Title: FN3K (Fructosamine-3-kinase), Homo sapiens (entries 1 to 246 of 493)

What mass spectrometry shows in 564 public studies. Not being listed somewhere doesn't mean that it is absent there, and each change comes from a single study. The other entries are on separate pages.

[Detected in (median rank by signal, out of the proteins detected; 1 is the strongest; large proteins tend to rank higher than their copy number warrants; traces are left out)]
• infected red blood cells (Plasmodium falciparum with Homo sapiens): #160 of 1900 (1 study)
• intervertebral disc: #290 of 1400 (1 study)
• reticulocytes: #270 of 1200 (1 study)
• entorhinal cortex: #550 of 4800 (1 study)
• perirhinal cortex: #570 of 4900 (1 study)
• red blood cells: #210 of 620 (6 studies, 150 to 290)
• left ventricle: #610 of 5000 (5 studies, 520 to 1100)
• kidney tubulointerstitium: #760 of 6800 (1 study)
• blood: #290 of 950 (3 studies, 180 to 530)
• white matter: #520 of 3100 (4 studies, 500 to 1600)
• bone marrow reticulocytes: #400 of 1700 (1 study)
• medulloblastoma tumor: #890 of 8300 (1 study)
• sensorimotor cortex: #600 of 3200 (1 study)
• platelets: #590 of 3100 (7 studies, 360 to 710)
• telencephalic organoids: #850 of 5900 (1 study)
• C3A cells: #660 of 3400 (1 study)
• blood platelets: #570 of 2600 (4 studies, 350 to 1200)
• CA1 region of hippocampus: #820 of 5300 (1 study)
• substantia nigra: #800 of 4800 (3 studies, 450 to 840)
• H460 cells: #940 of 6500 (1 study)
• neurons: #890 of 5800 (1 study)
• middle temporal gyrus: #670 of 3200 (1 study)
• heart left ventricle: #770 of 4300 (4 studies, 560 to 1000)
• hippocampus: #770 of 4100 (4 studies, 620 to 1400)
• amygdala: #500 of 1700 (1 study)
• medulla oblongata: #660 of 2900 (1 study)
• kidney tubules: #880 of 5000 (1 study)
• cerebral cortex: #940 of 5500 (5 studies, 610 to 1200)
• interventricular septum: #940 of 5400 (1 study)
• occipital cortex: #800 of 3800 (1 study)
• motor cortex: #720 of 3000 (1 study)
• mural thrombus: #570 of 1700 (1 study)
• frontal cortex: #810 of 3500 (6 studies, 350 to 1900)
• double-positive cells: #1100 of 5800 (1 study)
• dentate gyrus: #990 of 4900 (1 study)
• heart: #750 of 2800 (5 studies, 690 to 1600)
• carotid artery: #660 of 2200 (1 study)
• jejunal mucosa: #1200 of 6400 (1 study)
• right ventricle myocardium: #740 of 2600 (1 study)
• bile: #650 of 2000 (2 studies, 560 to 740)
• dorsolateral prefrontal cortex: #780 of 2800 (1 study)
• hippocampal graft (Homo sapiens with Mus musculus): #1300 of 7600 (1 study)
• brain: #1000 of 4700 (5 studies, 640 to 1600)
• peripheral blood mononuclear cells: #1200 of 6300 (3 studies, 1100 to 4100)
• iPSC-derived dopaminergic neurons: #1500 of 8800 (1 study)
• LM3 cells: #1100 of 5300 (1 study)
• cerebellum: #960 of 3700 (5 studies, 780 to 2100)
• temporal cortex: #1100 of 4800 (2 studies, 890 to 1300)
• brainstem: #1000 of 4000 (1 study)
• left ventricle myocardium: #850 of 2700 (2 studies, 800 to 910)
• premotor cortex: #1000 of 3700 (1 study)
• iPSC-derived midbrain dopaminergic neurons: #1400 of 6800 (2 studies)
• thrombus: #730 of 1800 (2 studies, 720 to 740)
• parietal cortex: #1100 of 3700 (1 study)
• myocardium: #950 of 2800 (1 study)
• NCI-H660 cells: #1700 of 9500 (1 study)
• Caco-2 cells: #1300 of 4900 (6 studies, 400 to 2200)
• Purkinje cells: #1100 of 3400 (1 study)
• tubulointerstitium: #660 of 1300 (1 study)
• thoracic aorta: #1500 of 6800 (1 study)
• temporal lobe: #1100 of 3800 (1 study)
• prostate tumor orthograft (Homo sapiens with Mus musculus): #1000 of 3000 (1 study)
• kidney cortex: #1300 of 4600 (2 studies, 890 to 1700)
• intervertebral disc (Homo sapiens with Mycobacterium tuberculosis): #700 of 1400 (1 study)
• cerebellar cortex: #730 of 1500 (1 study)
• type 2 skeletal muscle fibers: #830 of 1900 (1 study)
• liver: #1300 of 4800 (18 studies, middle half 1200 to 1500)
• cortical organoids: #1300 of 4900 (4 studies, 1000 to 1500)
• aortic valve: #1200 of 3800 (1 study)
• hepatocytes: #1200 of 3500 (7 studies, 1100 to 2400)
• intestine: #1000 of 2600 (1 study)
• medulloblastoma: #1700 of 7700 (2 studies, 860 to 2600)
• NB1 cells: #1800 of 8300 (2 studies, 1400 to 2200)
• brain organoids (Homo sapiens with Oropouche virus): #1500 of 5200 (1 study)
• prefrontal cortex: #810 of 1600 (3 studies, 420 to 870)
• right atrium: #1500 of 5200 (2 studies, 1400 to 1500)
• type 1 skeletal muscle fibers: #880 of 1900 (1 study)
• olfactory bulb: #1100 of 3000 (2 studies, 1100 to 1200)
• primary hepatocytes: #1400 of 4900 (3 studies, 1100 to 1500)
• retina: #1300 of 4100 (2 studies, 1200 to 1500)
• jejunal enterocytes: #1600 of 6200 (1 study)
• left atrium: #1500 of 5300 (1 study)
• HepG2 cells: #1700 of 6400 (18 studies, middle half 1500 to 1800)
• pelvis: #1500 of 5400 (1 study)
• kidney: #1100 of 2800 (8 studies, middle half 820 to 1300)
• iPSC-derived retinal pigment epithelium: #1800 of 7600 (1 study)
• cortical plate: #1100 of 2600 (1 study)
• vertebra: #1600 of 5700 (1 study)
• iPSC-derived neurons: #1800 of 6900 (5 studies, 560 to 5200)
• midbrain organoids: #1400 of 4400 (2 studies, 1200 to 1700)
• skull: #1600 of 5100 (1 study)
• neural progenitor cells: #1900 of 7300 (3 studies, 1200 to 2800)
• Ishikawa cells: #1600 of 5400 (2 studies, 1600 to 1700)
• VL-17A cells: #1700 of 6100 (1 study)
• liver spheroids: #1700 of 5900 (1 study)
• HepAD38 cells: #1500 of 4400 (1 study)
• HAP1 cells: #1900 of 7000 (12 studies, middle half 1700 to 2200)
• meninges: #1100 of 2400 (1 study)
• hepatocyte spheroids: #1300 of 3200 (3 studies, 1200 to 1600)
• pancreatic neuroendocrine neoplasm: #1900 of 7000 (1 study)
• right atrial appendage: #1500 of 3900 (1 study)
• MAST109 cells: #2200 of 8700 (1 study)
• skeletal muscle: #1100 of 2100 (14 studies, middle half 950 to 1200)
• lymph node perfusate: #910 of 1500 (1 study)
• LS180 cells: #2500 of 11000 (1 study)
• high-grade glioma: #1400 of 3500 (2 studies, 1400 to 1500)
• trigeminal ganglion: #1200 of 2300 (1 study)
• soleus muscle: #1700 of 4700 (2 studies, 1400 to 1900)
• induced neurons: #1900 of 5900 (5 studies, 1700 to 3500)
• pancreatic islets: #1800 of 5200 (2 studies, 1500 to 2200)
• glioblastoma cells: #2100 of 6800 (4 studies, 590 to 6100)
• drain fluid: #970 of 1500 (1 study)
• HepaRG cells: #1200 of 2400 (1 study)
• VCaP cells: #2000 of 6300 (2 studies, 1100 to 2900)
• retinal pigment epithelium: #2200 of 7100 (1 study)
• KCNR cells: #2400 of 8700 (1 study)
• ARPE-19 cells: #2100 of 6600 (2 studies, 730 to 3500)
• adrenal gland: #2100 of 6300 (3 studies, 1400 to 2100)
• glioblastoma tumor: #1500 of 3100 (1 study)
• craniopharyngioma: #1900 of 5300 (1 study)
• adrenal medulla: #1300 of 2400 (1 study)
• Caco-2 cells (Homo sapiens with Severe acute respiratory syndrome coronavirus 2): #1900 of 5100 (4 studies, 1500 to 2400)
• trophectoderm-like cells: #2500 of 8600 (1 study)
• anterior lens capsule: #2000 of 5500 (1 study)
• Mast97 cells: #2600 of 8700 (1 study)
• BT-549 cells: #2200 of 6100 (2 studies, 2000 to 2300)
• lung: #2100 of 5800 (5 studies, 1800 to 2800)
• TT cells: #2500 of 8100 (1 study)
• rectal cancer: #1800 of 4000 (1 study)
• muscle-tendon tissue: #1500 of 3000 (1 study)
• cerebral organoids: #2200 of 6100 (7 studies, 500 to 4200)
• LS174T cells: #1900 of 4700 (2 studies, 1800 to 2100)
• frontal lobe: #1500 of 3000 (1 study)
• K562 cells: #2200 of 6200 (19 studies, middle half 1900 to 2900)
• iPSC-derived neural cells: #2600 of 8300 (1 study)
• ABC-1 cells: #1600 of 3300 (1 study)
• ventricular zone: #1500 of 2600 (1 study)
• iPSC-derived cortical neurons: #2200 of 5500 (2 studies, 1900 to 2400)
• prostate cancer cells: #2900 of 9600 (1 study)
• skeletal muscle fibers: #1400 of 2400 (4 studies, 1200 to 1700)
• differentiated neural progenitor cells: #2300 of 5900 (1 study)
• A2780 cells: #2600 of 7600 (2 studies, 950 to 4200)
• COR-L24 cells: #2800 of 8500 (1 study)
• BT-474 cells: #2400 of 6100 (3 studies, 1500 to 2700)
• imBMEP-A cells: #1800 of 3500 (1 study)
• infrarenal aorta: #1500 of 2300 (1 study)
• colorectal cancer organoids: #2400 of 6200 (3 studies, 1900 to 4100)
• colon goblet cells: #2500 of 6800 (1 study)
• exocrine pancreas: #2300 of 5800 (2 studies, 1500 to 3100)
• colorectal adenoma: #2400 of 6300 (2 studies, 2200 to 2600)
• lung tumor: #2500 of 6800 (2 studies, 2200 to 2800)
• paraganglioma: #1800 of 3500 (1 study)
• pluripotent stem cell-derived neurons: #2000 of 4100 (1 study)
• prostate cancer organoids: #2600 of 7100 (1 study)
• bronchoalveolar lavage fluid: #2100 of 4600 (1 study)
• iPSC-derived astrocytes: #2500 of 6900 (3 studies, 420 to 4600)
• pelvis bone marrow: #2300 of 5500 (1 study)
• iris: #1600 of 2800 (1 study)
• induced hepatocytes: #2400 of 5900 (1 study)
• colon organoids: #2200 of 4800 (2 studies, 1200 to 3200)
• hematopoietic stem cells: #1900 of 3500 (1 study)
• brainstem organoids: #1700 of 3000 (1 study)
• cartilage chondrocytes: #1800 of 3100 (1 study)
• OVSAHO cells: #2300 of 5000 (1 study)
• breast tumor: #2300 of 4900 (3 studies, 2100 to 2800)
• SNU-C5 cells (Homo sapiens with Escherichia coli): #3100 of 9100 (1 study)
• T47D cells: #2400 of 5300 (2 studies, 1600 to 3200)
• cardiac organoids: #2400 of 5200 (2 studies, 1900 to 2900)
• skin mast cells: #1800 of 2900 (1 study)
• skull bone marrow: #2200 of 4300 (1 study)
• skin tumor: #2700 of 6500 (1 study)
• 22Rv1 cells: #2400 of 5200 (7 studies, 1700 to 4100)
• stem cell-derived cardiomyocyte aggregates: #2100 of 4000 (1 study)
• SH-SY5Y cells: #2900 of 7500 (12 studies, middle half 2400 to 3400)
• RKO cells: #2500 of 5600 (8 studies, middle half 2000 to 3200)
• pancreas: #2700 of 6200 (3 studies, 1700 to 3400)
• colorectal tumor: #2700 of 6100 (3 studies, 2500 to 4200)
• Huh7 cells: #2900 of 7300 (4 studies, 2300 to 4100)
• patient-derived tumoroids: #2800 of 6600 (1 study)
• ovarian tumor: #2900 of 7300 (3 studies, 2000 to 3300)
• iPSC-derived neuronal cells: #3000 of 7600 (1 study)
• adipose tissue mast cells: #1900 of 3000 (1 study)
• femoral artery: #2100 of 3600 (1 study)
• breast: #2600 of 5900 (3 studies, 1600 to 4400)
• choroid plexus organoids: #2700 of 6300 (1 study)
• K029A cells: #2800 of 6600 (1 study)
• melanoma tumor: #1800 of 2700 (1 study)
• germinal vesicle oocytes: #2700 of 6000 (1 study)
• EGI-1 cells: #2700 of 5800 (1 study)
• carotid atherosclerotic plaque: #2300 of 4400 (1 study)
• dermal fibroblasts: #3000 of 7100 (2 studies, 1500 to 4400)
• SNU-C5 cells: #3100 of 8000 (1 study)
• SW480 cells: #3100 of 7900 (5 studies, 2900 to 3700)
• NLF cells: #2100 of 3600 (1 study)
• RERF-LC-KJ cells: #2000 of 3300 (1 study)
• LGG275 astrocytoma cells: #2600 of 5300 (1 study)
• iPSC-derived cardiomyocytes: #2700 of 6000 (5 studies, 1500 to 4500)
• DLD-1 cells: #3400 of 8900 (3 studies, 2800 to 5200)
• endothelial colony forming cells: #3200 of 8300 (1 study)
• SK-MEL-28 cells: #3700 of 11000 (1 study)
• skin-derived mast cells: #2300 of 4100 (1 study)
• T cells: #2100 of 3400 (1 study)
• occipital artery: #2300 of 4200 (1 study)
• SW48 cells: #2100 of 3400 (1 study)
• MIA PaCa-2 cells: #2800 of 6100 (7 studies, 2200 to 5300)
• microglia: #3100 of 7200 (1 study)
• Merkel cell carcinoma xenograft tumor (Homo sapiens with Mus musculus): #3700 of 11000 (1 study)
• hESC-derived organoids: #3100 of 7200 (1 study)
• PC-3 cells: #3000 of 6600 (8 studies, middle half 2600 to 3200)
• embryoid bodies: #3200 of 7200 (1 study)
• stem cell-derived cerebral organoids: #2800 of 5600 (1 study)
• foreskin fibroblasts: #3200 of 7200 (1 study)
• melanoma: #2900 of 6100 (2 studies, 2500 to 3400)
• MEL202 R625G-DEG cells: #3400 of 7900 (1 study)
• QBI-293 cells: #3200 of 7000 (1 study)
• synovial membrane: #3200 of 7000 (1 study)
• liver metastasis: #3200 of 7000 (1 study)
• colon: #2600 of 4400 (3 studies, 1800 to 2600)
• HEL cells: #2900 of 5500 (1 study)
• A549 cells (Homo sapiens with Influenza A virus): #3700 of 8800 (2 studies, 3600 to 3800)
• ovarian carcinoma: #2600 of 4400 (1 study)
• iPSC-derived midbrain progenitor cells: #3200 of 6700 (1 study)
• bone marrow plasma cells: #2800 of 4900 (2 studies, 2500 to 3000)
• exocrine pancreas parenchyma: #3000 of 5900 (1 study)
• articular chondrocytes: #3400 of 7200 (1 study)
• HCT-15 cells: #2900 of 5400 (1 study)
• KM12C cells: #3300 of 6800 (1 study)
• luminal progenitor cells: #3000 of 5800 (1 study)
• naive pluripotent stem cells: #2600 of 4300 (1 study)
• Ewing sarcoma xenograft tumors (Homo sapiens with Mus musculus): #3000 of 5600 (1 study)
• cervical squamous cell carcinoma cells: #3200 of 6300 (1 study)
• KM12L4a cells: #3000 of 5600 (1 study)
• NBL-S cells: #2500 of 3900 (1 study)
• pancreatic tumor: #3700 of 8200 (2 studies, 2900 to 4400)
• iPSC-derived astrocytes (Homo sapiens with JC polyomavirus): #3500 of 7600 (1 study)
• NCI-H292 cells: #3100 of 6000 (1 study)
• tumor: #3200 of 6200 (1 study)
• glioma stem cells: #3800 of 8500 (2 studies, 2700 to 4800)
• SET-2 cells: #3100 of 5900 (1 study)
• kidney endothelial cells: #3800 of 8500 (1 study)
• HFFF-TERT fibroblasts (Homo sapiens with Human betaherpesvirus 5): #3600 of 7800 (1 study)
• Huh7 cells (Homo sapiens with Severe acute respiratory syndrome coronavirus 2): #2700 of 4200 (1 study)
• GP2d cells: #3200 of 6200 (1 study)
• PANC-1 cells: #3500 of 7200 (4 studies, 2800 to 4200)
• CHME3 cells: #2500 of 3800 (1 study)
• CaOV3 cells: #3000 of 5000 (1 study)